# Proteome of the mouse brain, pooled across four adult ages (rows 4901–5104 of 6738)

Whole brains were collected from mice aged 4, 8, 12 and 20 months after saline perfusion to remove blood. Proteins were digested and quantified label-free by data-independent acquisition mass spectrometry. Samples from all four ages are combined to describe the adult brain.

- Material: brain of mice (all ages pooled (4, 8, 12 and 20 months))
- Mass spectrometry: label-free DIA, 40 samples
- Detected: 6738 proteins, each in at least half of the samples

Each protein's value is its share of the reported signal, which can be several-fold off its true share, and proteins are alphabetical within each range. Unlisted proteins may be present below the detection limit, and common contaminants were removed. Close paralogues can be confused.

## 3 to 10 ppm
Gene	Protein id	Protein
Aatk	Q80YE4	Serine/threonine-protein kinase LMTK1
Abcb6	Q9DC29	ATP-binding cassette sub-family B member 6
Adam9	Q61072	Disintegrin and metalloproteinase domain-containing protein 9
Adnp	Q9Z103	Activity-dependent neuroprotector homeobox protein
Aifm2	Q8BUE4	Ferroptosis suppressor protein 1
Alg9	Q8VDI9	Alpha-1,2-mannosyltransferase ALG9
Ankib1	Q6ZPS6	Ankyrin repeat and IBR domain-containing protein 1
Apc	Q61315	Adenomatous polyposis coli protein
Arhgef10	Q8C033	Rho guanine nucleotide exchange factor 10
Arid1b	E9Q4N7	AT-rich interactive domain-containing protein 1B
Arl2bp	Q9D385	ADP-ribosylation factor-like protein 2-binding protein
Arl5a	Q80ZU0	ADP-ribosylation factor-like protein 5A
Armh3	Q6PD19	Armadillo-like helical domain-containing protein 3
Arsg	Q3TYD4	Arylsulfatase G
Bcap29	Q61334	B-cell receptor-associated protein 29
Bnip2	O54940	BCL2/adenovirus E1B 19 kDa protein-interacting protein 2
Casp3	P70677	Caspase-3
Ccdc85a	Q5SP85	Coiled-coil domain-containing protein 85A
Cd2bp2	Q9CWK3	CD2 antigen cytoplasmic tail-binding protein 2
Cdk5r2	O35926	Cyclin-dependent kinase 5 activator 2
Cdk9	Q99J95	Cyclin-dependent kinase 9
Cdkn2aip	Q8BI72	CDKN2A-interacting protein
Clcc1	Q99LI2	Chloride channel CLIC-like protein 1
Clcn2	Q9R0A1	Chloride channel protein 2
Clcn7	O70496	H(+)/Cl(-) exchange transporter 7
Cldn12	Q9ET43	Claudin-12
Cnnm3	Q32NY4	Metal transporter CNNM3
Cobll1	Q3UMF0	Cordon-bleu protein-like 1
Col12a1	Q60847	Collagen alpha-1(XII) chain
Coq10a	A0A1W2P7G5	Coenzyme Q10A
Cox15	Q8BJ03	Heme A synthase COX15
Cox4i2	Q91W29	Cytochrome c oxidase subunit 4 isoform 2, mitochondrial
Cp	Q61147	Ceruloplasmin
Cpsf1	Q9EPU4	Cleavage and polyadenylation specificity factor subunit 1
Cth	Q8VCN5	Cystathionine gamma-lyase
Cx3cl1	O35188	Fractalkine
Cyp2j9	Q924D1	Cytochrome P450 CYP2J9
Dapk3	O54784	Death-associated protein kinase 3
Dcun1d3	Q8K0V2	DCN1-like protein 3
Deptor	Q570Y9	DEP domain-containing mTOR-interacting protein
Dhx29	Q6PGC1	ATP-dependent RNA helicase DHX29
Dmap1	Q9JI44	DNA methyltransferase 1-associated protein 1
Dvl1	P51141	Segment polarity protein dishevelled homolog DVL-1
Eefsec	Q9JHW4	Selenocysteine-specific elongation factor
Efnb2	P52800	Ephrin-B2
Eif2d	Q61211	Eukaryotic translation initiation factor 2D
Eif4e2	Q8BMB3	Eukaryotic translation initiation factor 4E type 2
Eif5a2	Q8BGY2	Eukaryotic translation initiation factor 5A-2
Elac2	Q80Y81	Zinc phosphodiesterase ELAC protein 2
Elovl4	Q9EQC4	Very long chain fatty acid elongase 4
Fam185a	Q7TPD2	Protein FAM185A
Fam217b	A2AJW5	Family with sequence similarity 217, member B
Fam98c	E9PYD1	Family with sequence similarity 98, member C
Fbxl18	E9PYR1	F-box and leucine-rich repeat protein 18
Fez1	Q8K0X8	Fasciculation and elongation protein zeta-1
Fundc1	Q9DB70	FUN14 domain-containing protein 1
Fzd2	Q9JIP6	Frizzled-2
Gabra6	P16305	Gamma-aminobutyric acid receptor subunit alpha-6
Galm	Q8K157	Galactose mutarotase
Galnt16	Q9JJ61	Polypeptide N-acetylgalactosaminyltransferase 16
Gcc2	Q8CHG3	GRIP and coiled-coil domain-containing protein 2
Gfm2	Q8R2Q4	Ribosome-releasing factor 2, mitochondrial
Gle1	Q8R322	mRNA export factor GLE1
Glrb	P48168	Glycine receptor subunit beta
Gpat4	Q8K2C8	Glycerol-3-phosphate acyltransferase 4
Gpc5	Q8CAL5	Glypican-5
Gpr89	Q8BS95	Golgi pH regulator
Grwd1	Q810D6	Glutamate-rich WD repeat-containing protein 1
Gtf2b	P62915	Transcription initiation factor IIB
Hacd2	Q9D3B1	Very-long-chain (3R)-3-hydroxyacyl-CoA dehydratase 2
Hpx	Q91X72	Hemopexin
Hs2st1	Q8R3H7	Heparan sulfate 2-O-sulfotransferase 1
Igf2r	Q07113	Cation-independent mannose-6-phosphate receptor
Inpp5k	Q8C5L6	Inositol polyphosphate 5-phosphatase K
Irgm1	Q60766	Immunity-related GTPase family M protein 1
Jak1	P52332	Tyrosine-protein kinase JAK1
Jam2	Q9JI59	Junctional adhesion molecule B
Jmy	Q9QXM1	Junction-mediating and -regulatory protein
Kcnh1	Q60603	Voltage-gated delayed rectifier potassium channel KCNH1
Kcnip2	Q9JJ69	A-type potassium channel modulatory protein KCNIP2
Kcnj9	P48543	G protein-activated inward rectifier potassium channel 3
Kcnn2	P58390	Small conductance calcium-activated potassium channel protein 2
Kctd4	Q9D7X1	BTB/POZ domain-containing protein KCTD4
Kifc2	O08672	Kinesin-like protein KIFC2
Krit1	Q6S5J6	Krev interaction trapped protein 1
Larp6	Q8BN59	La-related protein 6
Ldhd	Q7TNG8	Probable D-lactate dehydrogenase, mitochondrial
Lias	Q99M04	Lipoyl synthase, mitochondrial
Lrfn3	Q8BLY3	Leucine-rich repeat and fibronectin type-III domain-containing protein 3
Lrrtm2	Q8BGA3	Leucine-rich repeat transmembrane neuronal protein 2
Lsm14a	Q8K2F8	Protein LSM14 homolog A
Mad1l1	Q9WTX8	Mitotic spindle assembly checkpoint protein MAD1
Mast4	Q811L6	Microtubule-associated serine/threonine-protein kinase 4
Mbd2	Q9Z2E1	Methyl-CpG-binding domain protein 2
Mdga1	Q0PMG2	MAM domain-containing glycosylphosphatidylinositol anchor protein 1
Megf8	P60882	Multiple epidermal growth factor-like domains protein 8
Mfge8	P21956	Lactadherin
Mfsd6	Q8CBH5	Major facilitator superfamily domain-containing protein 6
Mib1	Q80SY4	E3 ubiquitin-protein ligase MIB1
Mid1ip1	Q9CQ20	Mid1-interacting protein 1
Miga1	Q4QQM5	Mitoguardin 1
Mkrn2	Q9ERV1	E3 ubiquitin-protein ligase makorin-2
Mrpl28	Q9D1B9	Large ribosomal subunit protein bL28m
Mrpl30	Q9D7N6	Large ribosomal subunit protein uL30m
Mrpl32	Q9DCI9	Large ribosomal subunit protein bL32m
Mtmr12	Q80TA6	Myotubularin-related protein 12
Mtrex	Q9CZU3	Exosome RNA helicase MTR4
Mtus2	Q3UHD3	Microtubule-associated tumor suppressor candidate 2 homolog
Myh6	Q02566	Myosin-6
Myl12a	Q6ZWQ9	Myosin, light chain 12A, regulatory, non-sarcomeric
Myl4	P09541	Myosin light chain 4
Naprt	Q8CC86	Nicotinate phosphoribosyltransferase
Nbas	E9Q411	Neuroblastoma-amplified sequence
Ngb	Q9ER97	Neuroglobin
Nipal3	Q8BGN5	NIPA-like protein 3
Noct	O35710	Nocturnin
Nr3c1	P06537	Glucocorticoid receptor
Nubp2	Q9R061	Cytosolic Fe-S cluster assembly factor NUBP2
Nucb2	P81117	Nucleobindin-2
Nup54	Q8BTS4	Nuclear pore complex protein Nup54
Olfm3	P63056	Noelin-3
Osbpl11	Q8CI95	Oxysterol-binding protein-related protein 11
Osgep	Q8BWU5	tRNA N6-adenosine threonylcarbamoyltransferase
Patj	Q63ZW7	InaD-like protein
Pcbd2	Q9CZL5	Pterin-4-alpha-carbinolamine dehydratase 2
Phactr2	B1AVN9	Phosphatase and actin regulator
Phf14	Q9D4H9	PHD finger protein 14
Pla2g6	P97819	85/88 kDa calcium-independent phospholipase A2
Plaat3	Q8R3U1	Phospholipase A and acyltransferase 3
Plxdc2	Q9DC11	Plexin domain-containing protein 2
Pofut1	Q91ZW2	GDP-fucose protein O-fucosyltransferase 1
Ppfia1	B2RXQ2	Ppfia1 protein
Ppp1r14b	Q62084	Protein phosphatase 1 regulatory subunit 14B
Ppp2r2b	Q6ZWR4	Serine/threonine-protein phosphatase 2A 55 kDa regulatory subunit B beta isoform
Prp4k	Q61136	Serine/threonine-protein kinase PRP4 homolog
Prr36	E9PV26	Proline-rich 36
Psmg2	Q9EST4	Proteasome assembly chaperone 2
R3hdm2	Q80TM6	R3H domain-containing protein 2
Rb1cc1	Q9ESK9	RB1-inducible coiled-coil protein 1
Rela	Q04207	Transcription factor p65
Rnf31	Q924T7	E3 ubiquitin-protein ligase RNF31
Rrp12	Q6P5B0	RRP12-like protein
Rtkn	Q8C6B2	Rhotekin
Rtl8c	Q9D6I0	Cxx1c protein
Rundc3b	Q6PDC0	RUN domain-containing protein 3B
Rwdd2a	Q9D9S3	RWD domain-containing protein 2A
Samd14	Q8K070	Sterile alpha motif domain-containing protein 14
Saraf	Q8R3Q0	Store-operated calcium entry-associated regulatory factor
Scpep1	Q920A5	Retinoid-inducible serine carboxypeptidase
Sdk2	Q6V4S5	Protein sidekick-2
Sec14l1	A8Y5H7	SEC14-like protein 1
Selenof	Q9ERR7	Selenoprotein F
Sh3bp1	P55194	SH3 domain-binding protein 1
Slc25a35	Q5SWT3	Solute carrier family 25 member 35
Slc6a2	O55192	Sodium-dependent noradrenaline transporter
Smpdl3b	P58242	Acid sphingomyelinase-like phosphodiesterase 3b
Sorbs3	Q9R1Z8	Vinexin
Spg21	Q9CQC8	Maspardin
Srpk1	O70551	SRSF protein kinase 1
Ss18l1	Q8BW22	Calcium-responsive transactivator
Ssu72	Q9CY97	RNA polymerase II subunit A C-terminal domain phosphatase SSU72
Stambpl1	Q76N33	AMSH-like protease
Stau2	Q8CJ67	Double-stranded RNA-binding protein Staufen homolog 2
Steap3	Q8CI59	Metalloreductase STEAP3
Stx5	Q8K1E0	Syntaxin-5
Tatdn1	Q6P8M1	Deoxyribonuclease TATDN1
Tbr1	Q64336	T-box brain protein 1
Tcof1	O08784	Treacle protein
Tdrp	Q8C5P7	Testis development-related protein
Tgfb1i1	Q62219	Transforming growth factor beta-1-induced transcript 1 protein
Thg1l	Q9CY52	Probable tRNA(His) guanylyltransferase
Tia1	P52912	Cytotoxic granule associated RNA binding protein TIA1
Tmed5	Q9CXE7	Transmembrane emp24 domain-containing protein 5
Tmeff2	Q9QYM9	Tomoregulin-2
Tmem87a	Q8BXN9	Transmembrane protein 87A
Tmem87b	Q8BKU8	Transmembrane protein 87B
Tmem9	Q9CR23	Proton-transporting V-type ATPase complex assembly regulator TMEM9
Tp53bp2	Q8CG79	Apoptosis-stimulating of p53 protein 2
Txlna	Q6PAM1	Alpha-taxilin
Ubac2	Q8R1K1	Ubiquitin-associated domain-containing protein 2
Ubap2	Q91VX2	Ubiquitin-associated protein 2
Ube2a	Q9Z255	Ubiquitin-conjugating enzyme E2 A
Ube2g1	P62254	Ubiquitin-conjugating enzyme E2 G1
Ube3b	Q9ES34	Ubiquitin-protein ligase E3B
Ucp3	P56501	Putative mitochondrial transporter UCP3
Uevld	Q3U1V6	Ubiquitin-conjugating enzyme E2 variant 3
Ulk3	Q3U3Q1	Serine/threonine-protein kinase ULK3
Unc5c	O08747	Netrin receptor UNC5C
Urm1	Q9D2P4	Ubiquitin-related modifier 1
Usp30	Q3UN04	Ubiquitin carboxyl-terminal hydrolase 30
Usp54	Q8BL06	Ubiquitin carboxyl-terminal hydrolase 54
Vtn	P29788	Vitronectin
Wdr12	Q9JJA4	Ribosome biogenesis protein WDR12
Wdr17	E9Q271	WD repeat domain 17
Wdsub1	Q9D0I6	WD repeat, SAM and U-box domain-containing protein 1
Wipi1	Q8R3E3	WD repeat domain phosphoinositide-interacting protein 1
Xpo6	Q924Z6	Exportin-6
Xrn1	P97789	5'-3' exoribonuclease 1
Zc3h15	Q3TIV5	Zinc finger CCCH domain-containing protein 15
Zc3h18	Q0P678	Zinc finger CCCH domain-containing protein 18
Zfpl1	Q9DB43	Zinc finger protein-like 1
Zfyve9	A2A8R0	Zinc finger FYVE domain-containing protein
Znfx1	Q8R151	NFX1-type zinc finger-containing protein 1
Zw10	O54692	Centromere/kinetochore protein zw10 homolog